Title: Haloferax volcanii HVO_1079, homolog to sulfate adenylyltransferase small subunit

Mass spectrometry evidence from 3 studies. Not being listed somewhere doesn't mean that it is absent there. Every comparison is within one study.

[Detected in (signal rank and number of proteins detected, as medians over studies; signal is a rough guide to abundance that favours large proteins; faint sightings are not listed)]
- cultured cells  #340 of 2100 (2 studies, 290 to 400)

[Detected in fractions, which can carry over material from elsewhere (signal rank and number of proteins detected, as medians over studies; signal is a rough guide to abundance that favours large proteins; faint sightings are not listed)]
- cultured cells, soluble fraction  #460 of 2200 (1 study)
- cultured cells, membranes  #660 of 2200 (1 study)